Bacteroides thetaiotaomicron BT_2946 Glycoside transferase family 4

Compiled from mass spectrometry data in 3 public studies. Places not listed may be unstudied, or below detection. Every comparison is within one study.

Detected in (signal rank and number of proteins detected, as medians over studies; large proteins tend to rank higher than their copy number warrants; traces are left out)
- cultured cells | rank 990 of 2200 (1 study)

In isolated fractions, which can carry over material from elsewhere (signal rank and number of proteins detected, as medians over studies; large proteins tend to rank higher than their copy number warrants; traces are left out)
- cultured cells, membranes | rank 340 of 3200 (1 study)

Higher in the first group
- egg-white protein vs glucose as sole carbon source, in Bacteroides thetaiotaomicron VPI-5482 cultures in minimal medium: 3x (n=3)
- mucin vs glucose as sole carbon source, in Bacteroides thetaiotaomicron VPI-5482 cultures in minimal medium: 3.1x (n=3)
- soy protein vs glucose as sole carbon source, in Bacteroides thetaiotaomicron VPI-5482 cultures in minimal medium: 2.9x (n=3)